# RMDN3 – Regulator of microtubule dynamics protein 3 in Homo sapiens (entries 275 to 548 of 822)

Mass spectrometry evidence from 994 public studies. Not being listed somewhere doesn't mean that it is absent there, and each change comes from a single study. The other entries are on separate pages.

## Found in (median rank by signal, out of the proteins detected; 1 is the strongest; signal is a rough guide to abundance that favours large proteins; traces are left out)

• HPAF-II cells  no. 2000 of 4900 (1 study)
• cancer-associated fibroblasts  no. 2300 of 6700 (2 studies, 1800 to 2800)
• T24 cells  no. 2200 of 6400 (2 studies, 1800 to 2700)
• HEK293 Flp-In cells  no. 2600 of 8400 (1 study)
• iPSC-derived neurons  no. 2300 of 6800 (6 studies, 1100 to 3200)
• HepaRG cells  no. 1400 of 2300 (2 studies, 1300 to 1400)
• CHLA-266 cells  no. 1500 of 2700 (1 study)
• patient-derived tumoroids  no. 2300 of 6600 (1 study)
• dermal fibroblasts  no. 2100 of 5700 (9 studies, middle half 1300 to 2500)
• microglia  no. 2400 of 7200 (1 study)
• bone marrow mesenchymal stromal cells  no. 2000 of 4800 (2 studies, 1700 to 2200)
• SGBS preadipocytes  no. 1500 of 2600 (1 study)
• MelJuSo cells  no. 2000 of 5000 (2 studies, 1800 to 2200)
• gastric cancer cell lines  no. 2500 of 7500 (1 study)
• lung  no. 1700 of 3400 (7 studies, 1400 to 2000)
• NB1 cells  no. 2600 of 8300 (2 studies, 2600 to 2700)
• cerebral organoids  no. 2300 of 6100 (6 studies, 1100 to 3600)
• MCF7 cells  no. 2200 of 5900 (21 studies, middle half 1600 to 2500)
• lentoid bodies  no. 2700 of 8700 (1 study)
• pancreatic neuroendocrine neoplasm  no. 2400 of 7000 (1 study)
• synovial fibroblasts  no. 2300 of 6000 (1 study)
• MM.1S cells  no. 2200 of 5400 (7 studies, 1200 to 2700)
• A375 cells  no. 2300 of 5900 (12 studies, middle half 1900 to 2900)
• skin  no. 2000 of 4700 (5 studies, 1400 to 2300)
• A-498 cells  no. 2500 of 7400 (1 study)
• diffuse intrinsic pontine glioma cells  no. 1700 of 3300 (1 study)
• KM12L4a cells  no. 2200 of 5600 (1 study)
• HepG2 cells  no. 2400 of 6400 (18 studies, middle half 2000 to 2700)
• myotubes  no. 2000 of 4800 (1 study)
• RH36 cells  no. 1900 of 4300 (1 study)
• KM12C cells  no. 2400 of 6800 (1 study)
• olfactory neuroepithelial cells  no. 1600 of 2900 (1 study)
• pancreatic tumor  no. 2600 of 7600 (3 studies, 470 to 2700)
• hippocampal graft (Homo sapiens with Mus musculus)  no. 2600 of 7600 (1 study)
• epidermal keratinocytes  no. 1700 of 3400 (2 studies, 1600 to 1900)
• appendix  no. 1300 of 2000 (1 study)
• mesenchymal stem cells  no. 2100 of 4800 (4 studies, 1300 to 2300)
• fibroblasts  no. 2500 of 7000 (4 studies, 1900 to 3700)
• placenta barrier model  no. 2500 of 7000 (1 study)
• TT cells  no. 2700 of 8100 (1 study)
• RPE1 cells  no. 2000 of 4600 (3 studies, 1100 to 2900)
• SF188 cells  no. 1600 of 2800 (1 study)
• MCF10A cells  no. 2500 of 6800 (6 studies, 1200 to 3300)
• fibroblasts (Homo sapiens with human cytomegalovirus)  no. 2500 of 6600 (1 study)
• WM239A cells  no. 2600 of 7200 (1 study)
• cortical organoids  no. 2100 of 4900 (4 studies, 1800 to 3000)
• Flp-In 293 cells  no. 2700 of 7700 (1 study)
• A1847 cells  no. 2000 of 4400 (1 study)
• OVSAHO cells  no. 2200 of 5000 (1 study)
• 1321N1 cells  no. 3200 of 11000 (1 study)
• PNT1A cells  no. 2200 of 5300 (1 study)
• HMy2.C1R cells  no. 2700 of 7700 (1 study)
• colorectal cancer organoids  no. 2400 of 6300 (2 studies, 2400 to 2500)
• U251 cells  no. 2300 of 5400 (3 studies, 1900 to 3500)
• skin fibroblasts  no. 2100 of 4400 (7 studies, 1300 to 2400)
• myospheres  no. 1500 of 2500 (1 study)
• RT-112 cells  no. 1600 of 2600 (1 study)
• epithelial cells  no. 1700 of 2900 (1 study)
• 22Rv1 cells  no. 2200 of 5200 (7 studies, 1500 to 2800)
• 143B cells  no. 2100 of 4500 (1 study)
• induced neurons  no. 2400 of 5900 (5 studies, 1700 to 3700)
• SK-BR-3 cells  no. 2400 of 5700 (2 studies, 2100 to 2600)
• SKOV3-IP1 cells  no. 2500 of 6300 (1 study)
• SK-MEL-28 cells  no. 2600 of 7000 (2 studies, 2100 to 3100)
• visceral adipose tissue  no. 1500 of 2300 (1 study)
• HepAD38 cells  no. 2100 of 4400 (1 study)
• JJN-3 cells  no. 2900 of 8400 (1 study)
• bronchial epithelial cells (Homo sapiens with Severe acute respiratory syndrome coronavirus 2)  no. 2300 of 5400 (1 study)
• trophectoderm stem cells  no. 1700 of 3000 (1 study)
• HEL92.1.7 cells  no. 2400 of 5800 (1 study)
• induced pluripotent stem cells  no. 2800 of 7700 (13 studies, middle half 2100 to 2900)
• AML blasts  no. 2400 of 5800 (2 studies, 1500 to 3300)
• AML cells  no. 2500 of 6000 (3 studies, 2300 to 4200)
• KYSE-270 cells  no. 2900 of 8300 (1 study)
• colon  no. 2100 of 4400 (3 studies, 2100 to 3300)
• CaOV3 cells  no. 2300 of 5000 (1 study)
• MRC-5 cells (Homo sapiens with Simian adenovirus Y25 with Severe acute respiratory syndrome coronavirus 2)  no. 2500 of 5900 (1 study)
• kidney  no. 2000 of 3900 (5 studies, 1700 to 2800)
• aortic smooth muscle cells  no. 2300 of 5300 (1 study)
• tumor pericytes  no. 2400 of 5600 (1 study)
• H4 cells  no. 2300 of 5100 (1 study)
• HFFF2 cells  no. 2600 of 6700 (1 study)
• NCI-H2030 cells  no. 2400 of 5600 (2 studies, 2200 to 2600)
• telencephalic organoids  no. 2500 of 5900 (1 study)
• fibroblasts (Homo sapiens with Human betaherpesvirus 5)  no. 2700 of 6900 (1 study)
• A549 cells (Homo sapiens with Human adenovirus C serotype 5)  no. 2400 of 5600 (1 study)
• alveolar type 2 epithelial cells  no. 1700 of 2600 (1 study)
• thrombus  no. 1600 of 2300 (1 study)
• KGN cells  no. 2100 of 4200 (2 studies, 1300 to 3000)
• SK-N-BE(2) cells (Homo sapiens with Human alphaherpesvirus 3)  no. 2400 of 5600 (1 study)
• GSC456 glioblastoma stem cells  no. 2700 of 7000 (1 study)
• MCF7 and T47D cells  no. 2800 of 7400 (1 study)
• iPSC-derived midbrain dopaminergic neurons  no. 2700 of 6800 (2 studies, 2500 to 2900)
• RKO cells  no. 2600 of 6500 (6 studies, 1600 to 3300)
• VCaP cells  no. 2600 of 6300 (2 studies, 2000 to 3100)
• RD cells  no. 2900 of 7700 (2 studies, 2600 to 3100)
• articular chondrocytes  no. 2800 of 7200 (1 study)
• SET-2 cells  no. 2500 of 5900 (1 study)
• OMM2.5 cells  no. 1900 of 3400 (1 study)
• gingival fibroblasts (Homo sapiens with Human alphaherpesvirus 1)  no. 2400 of 5200 (1 study)
• LM3 cells  no. 2400 of 5300 (1 study)
• neuroepithelial stem cells  no. 1900 of 3200 (1 study)
• organotypic epidermis  no. 2700 of 6700 (1 study)
• WI-38 cells  no. 1700 of 2500 (1 study)
• HT-29 cells  no. 2900 of 7500 (5 studies, 1700 to 3200)
• HEK293T cells  no. 2700 of 6400 (23 studies, middle half 2400 to 3000)
• bronchial epithelial cells (Homo sapiens with Severe acute respiratory syndrome-related coronavirus)  no. 2400 of 5400 (1 study)
• HCT116 cells  no. 2600 of 6100 (22 studies, middle half 2300 to 3100)
• HLE-B3 cells  no. 2300 of 4600 (1 study)
• CD8+ CAR-T cells  no. 2700 of 6400 (1 study)
• myoblasts  no. 1900 of 3400 (1 study)
• SK-MEL-147 cells  no. 3000 of 8000 (1 study)
• craniopharyngioma  no. 2000 of 3600 (1 study)
• MRC-5 cells  no. 2300 of 4700 (2 studies)
• blood  no. 2000 of 3400 (1 study)
• A549 cells (Homo sapiens with Influenza A virus)  no. 3100 of 8600 (3 studies, 2100 to 4200)
• granulosa cells  no. 2300 of 4600 (3 studies, 1400 to 2400)
• U2OS cells  no. 2700 of 6500 (14 studies, middle half 2500 to 3000)
• leukemic stem/progenitor cells  no. 3000 of 7800 (1 study)
• HFE145 cells  no. 1700 of 2400 (1 study)
• HFFF-TERT fibroblasts (Homo sapiens with Human betaherpesvirus 5)  no. 2900 of 7000 (2 studies, 2600 to 3100)
• NALM-6 cells  no. 3100 of 8100 (1 study)
• Hs 578T cells  no. 2600 of 5600 (2 studies, 1500 to 3600)
• kidney cortex  no. 2300 of 4600 (2 studies, 1900 to 2800)
• skeletal muscle myotubes  no. 2000 of 3600 (1 study)
• acute myeloid leukemia cells  no. 2200 of 4300 (1 study)
• DAOY cells  no. 2700 of 5900 (2 studies, 2400 to 2900)
• SK-MEL-2 cells  no. 2800 of 6600 (1 study)
• OV81.2 cells  no. 2900 of 7200 (1 study)
• thoracic aorta  no. 2900 of 6800 (1 study)
• peripheral blood leukocytes  no. 2200 of 4100 (1 study)
• intestinal organoid monolayers (Homo sapiens with microbial community)  no. 2800 of 6300 (1 study)
• umbilical vein endothelial cells  no. 2700 of 5900 (3 studies, 2600 to 4100)
• adipose-derived stem cells  no. 1900 of 3100 (1 study)
• low-grade serous ovarian cancer cells  no. 2000 of 3400 (1 study)
• OECM-1 cells  no. 2900 of 6700 (1 study)
• medulla oblongata  no. 1900 of 2900 (1 study)
• HSMM-C3 cells  no. 2200 of 4100 (1 study)
• MDA-MB-231 cells  no. 2600 of 5700 (21 studies, middle half 2300 to 3100)
• mobilized peripheral blood CD34+ cells  no. 3200 of 8300 (1 study)
• low-grade serous ovarian carcinoma cell lines  no. 2600 of 5500 (1 study)
• VL-17A cells  no. 2800 of 6100 (1 study)
• OMM2.3 cells  no. 2000 of 3300 (1 study)
• KURAMOCHI cells  no. 2500 of 5100 (1 study)
• endothelial cells  no. 2300 of 4300 (1 study)
• sonicate fluid  no. 1900 of 2700 (1 study)
• iPSC-derived cardiomyocytes  no. 2800 of 6400 (4 studies, 2400 to 3100)
• neuroblastoma cells  no. 2200 of 3800 (1 study)
• AC16 cells (Homo sapiens with Severe acute respiratory syndrome coronavirus 2)  no. 2400 of 4400 (1 study)
• DU145 cells  no. 2800 of 6200 (2 studies, 2700 to 2900)
• myoblasts (Homo sapiens with Zika virus)  no. 2100 of 3300 (1 study)
• OCI-Ly1 cells  no. 3200 of 7900 (1 study)
• iPSC-derived astrocytes (Homo sapiens with JC polyomavirus)  no. 3100 of 7600 (1 study)
• brain microvascular endothelial cells  no. 2500 of 4900 (5 studies, 2200 to 2800)
• Calu-3 cells (Homo sapiens with Severe acute respiratory syndrome coronavirus 2)  no. 3100 of 7400 (3 studies, 2400 to 4200)
• hESC-derived organoids  no. 3000 of 7200 (1 study)
• fibroblastic foci  no. 1900 of 2700 (1 study)
• MDA-MB-231-LM2 cells  no. 2700 of 5600 (1 study)
• SCC-25 cells  no. 2100 of 3300 (1 study)
• thyroid gland  no. 2300 of 4100 (2 studies, 2200 to 2400)
• DKFZ-BT40 cells  no. 2700 of 5600 (1 study)
• THP-1 cells (Homo sapiens with Semliki Forest virus)  no. 2500 of 4900 (1 study)
• JHOC-5 cells  no. 3000 of 6900 (2 studies, 2800 to 3200)
• D283 Med cells  no. 3600 of 9600 (1 study)
• HL-60 cells  no. 2500 of 4600 (4 studies, 970 to 3000)
• HT-1080 cells  no. 3000 of 6600 (4 studies, 2400 to 3200)
• UM-UC-3 cells  no. 2600 of 5200 (1 study)
• K029A cells  no. 3000 of 6600 (1 study)
• bronchial epithelial cells  no. 2500 of 4600 (2 studies, 2300 to 2700)
• NIH:OVCAR-3 cells  no. 2600 of 4900 (1 study)
• HGEK-16 gingival keratinocytes (Homo sapiens with Aggregatibacter actinomycetemcomitans)  no. 2100 of 3300 (1 study)
• Ewing sarcoma cells  no. 3100 of 7300 (1 study)
• SW1463 cells  no. 3400 of 8600 (1 study)
• OE33 cells  no. 2700 of 5500 (1 study)
• LS174T cells  no. 2200 of 3500 (1 study)
• iPSC-derived neuronal cells  no. 3200 of 7600 (1 study)
• SW48 cells  no. 2200 of 3400 (1 study)
• 451Lu cells  no. 2300 of 4000 (1 study)
• MDA-MB-468 cells  no. 3000 of 6700 (3 studies, 2300 to 3300)
• peripheral blood AML blasts  no. 2800 of 5500 (1 study)
• UPMM3 cells  no. 2100 of 3200 (1 study)
• Ishikawa cells  no. 3100 of 6800 (1 study)
• soleus muscle  no. 2800 of 5800 (1 study)
• MIA PaCa-2 cells  no. 2900 of 6100 (7 studies, 1700 to 3500)
• MV4-11 cells  no. 3100 of 6700 (5 studies, 2800 to 4000)
• A549-ACE2 cells (Homo sapiens with Severe acute respiratory syndrome coronavirus 2)  no. 2800 of 5700 (3 studies, 1900 to 3600)
• A549 cells  no. 3200 of 7200 (19 studies, middle half 2700 to 3500)
• A549-ACE2 cells  no. 2800 of 5700 (3 studies, 1800 to 3300)
• Calu-3 cells  no. 3200 of 7400 (2 studies, 2300 to 4200)
• SW620 cells  no. 3100 of 6800 (3 studies, 3000 to 3100)
• UPMD2 cells  no. 2100 of 3200 (1 study)
• BLM cells  no. 3300 of 7700 (1 study)
• platelets  no. 2200 of 3500 (3 studies, 2200 to 2500)
• KBM-7 cells  no. 3300 of 7500 (1 study)
• trophoblast stem cells  no. 2800 of 5200 (2 studies, 2700 to 2800)
• EBC-1 cells  no. 3200 of 7100 (1 study)
• CuFi-5 cells  no. 2300 of 3700 (1 study)
• colon mucosa  no. 2300 of 3700 (4 studies, 1800 to 3100)
• JeKo-1 cells  no. 2800 of 5500 (1 study)
• UPMM2 cells  no. 2100 of 3000 (1 study)
• QBI-293 cells  no. 3200 of 7000 (1 study)
• neural progenitor cells  no. 3100 of 6500 (4 studies, 640 to 3700)
• T cells  no. 2700 of 4800 (4 studies, 2600 to 3300)
• SK-MEL-239 cells  no. 2700 of 4700 (1 study)
• heart left ventricle  no. 3200 of 6800 (2 studies, 2400 to 4000)
• skin-derived mast cells  no. 2500 of 4100 (1 study)
• NCI-H1975 cells  no. 3500 of 7900 (1 study)
• TIG-3 cells  no. 3200 of 6700 (1 study)
• SK-OV-3 cells  no. 2600 of 4400 (4 studies, 1100 to 2700)
• iPSC-derived cortical neurons  no. 2900 of 5500 (2 studies, 2300 to 3500)
• ES-2 cells  no. 2700 of 4800 (1 study)
• iPSC-derived myoblasts  no. 3000 of 5700 (1 study)
• foreskin fibroblasts  no. 3400 of 7200 (1 study)
• endometrium  no. 2500 of 4000 (1 study)
• A549-hACE2 cells (Homo sapiens with Severe acute respiratory syndrome coronavirus 2)  no. 3300 of 6700 (1 study)
• A549-hACE2 cells  no. 3300 of 6700 (1 study)
• HCT-15 cells  no. 3100 of 5900 (2 studies, 2000 to 4200)
• parietal cortex  no. 2400 of 3700 (1 study)
• PLB-985 cells  no. 3100 of 5900 (1 study)
• UT-7 cells  no. 3100 of 5900 (1 study)
• cancer cell lines  no. 3400 of 6900 (2 studies, 2300 to 4400)
• BT-474 cells  no. 3200 of 6100 (3 studies, 2800 to 4200)
• induced hepatocytes  no. 3100 of 5900 (1 study)
• LX-2 cells  no. 3500 of 7300 (2 studies, 2400 to 4600)
• BJ-5ta cells  no. 3300 of 6400 (1 study)
• COR-L24 cells  no. 3800 of 8500 (1 study)
• IMR-90 cells  no. 3500 of 7500 (1 study)
• luminal progenitor cells  no. 3100 of 5800 (1 study)
• left ventricle  no. 3400 of 6700 (2 studies, 3300 to 3500)
• cardiac organoids  no. 2900 of 5000 (2 studies, 2300 to 3500)
• SW480 cells  no. 3400 of 6900 (7 studies, 2300 to 4200)
• colorectal tumor  no. 2600 of 4000 (5 studies, 1500 to 2700)
• BT-549 cells  no. 3500 of 7200 (2 studies)
• U937 cells  no. 3000 of 5400 (6 studies, 2200 to 3800)
• CD4+CCR6+ T cells  no. 2900 of 5000 (1 study)
• CD34+ hematopoietic stem/progenitor cells  no. 3500 of 7000 (1 study)
• MDA-MB-415 cells  no. 2600 of 4000 (1 study)
• BeWo b30 cells  no. 2600 of 4000 (1 study)
• ARPE-19 cells  no. 3400 of 6600 (2 studies, 3000 to 3800)
• MOLM-13 cells  no. 3200 of 5800 (3 studies, 1700 to 3700)
• iPSC-derived cardioids  no. 2800 of 4600 (1 study)
• MOLT-4 cells  no. 3300 of 6100 (1 study)
• RPMI-8226 cells  no. 3300 of 6200 (2 studies, 3000 to 3600)
• AsPC-1 cells  no. 3400 of 6700 (1 study)
• pluripotent stem cell-derived neurons  no. 2700 of 4100 (1 study)
• LUHMES cells  no. 2900 of 4700 (2 studies, 2400 to 3400)
• Hep3B2.1-7 cells  no. 3400 of 6600 (1 study)
• CHME3 cells  no. 2600 of 3800 (1 study)
• right atrium  no. 3100 of 5200 (2 studies, 2900 to 3300)
• HCCLM3 cells  no. 3300 of 5800 (1 study)
• renal proximal tubular epithelial cells  no. 3700 of 7500 (1 study)
• iPSC-derived midbrain progenitor cells  no. 3500 of 6700 (1 study)
• peripheral blood leukemia cells  no. 3200 of 5600 (3 studies, 2600 to 3800)
• HPNE cells  no. 3000 of 4900 (1 study)
• NCI-H660 cells  no. 4200 of 9500 (1 study)
• nasal epithelium ALI culture (Homo sapiens with Severe acute respiratory syndrome coronavirus 2)  no. 2800 of 4300 (1 study)
• HPAC cells  no. 3400 of 6100 (1 study)
• Capan-2 cells  no. 3000 of 4900 (1 study)
• fibroblasts (Homo sapiens with Murine respirovirus)  no. 3700 of 7300 (1 study)
• OVCAR-8 cells  no. 3500 of 6300 (2 studies, 3200 to 3800)
• MAST109 cells  no. 4100 of 8700 (1 study)
• KG-1 cells  no. 3400 of 6000 (1 study)
• Ramos cells  no. 3600 of 6600 (1 study)
• HBEC3-KT cells  no. 3000 of 4600 (1 study)
• pancreatic stellate cells  no. 2900 of 4200 (1 study)
• RS4;11 cells  no. 3400 of 5800 (1 study)
• nasal epithelium ALI culture  no. 2900 of 4300 (1 study)
• SD-1 cells  no. 3400 of 5700 (1 study)
• A549-ACE2 cells (Homo sapiens with Severe acute respiratory syndrome-related coronavirus)  no. 3400 of 5700 (1 study)
• embryoid bodies  no. 3800 of 7200 (1 study)
• KG-1a cells  no. 3500 of 6000 (1 study)
• urinary bladder  no. 3000 of 4600 (1 study)
• pluripotent stem cells  no. 3400 of 5600 (1 study)
• renal proximal tubular epithelial cells (Homo sapiens with BK polyomavirus)  no. 3900 of 7500 (1 study)